FLII actin remodeling protein (FLII), Canis lupus

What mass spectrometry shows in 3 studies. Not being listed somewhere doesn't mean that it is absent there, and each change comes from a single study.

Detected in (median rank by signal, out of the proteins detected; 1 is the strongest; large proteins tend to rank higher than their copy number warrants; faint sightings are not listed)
• endothelial colony-forming cells  #860 of 7200 (1 study)
• MDCK cells (Canis lupus familiaris with Influenza A virus)  #650 of 1300 (1 study)
• SI-6 cells (Canis lupus familiaris with Influenza A virus)  #710 of 1300 (1 study)
• mammary tumor  #900 of 2000 (1 study)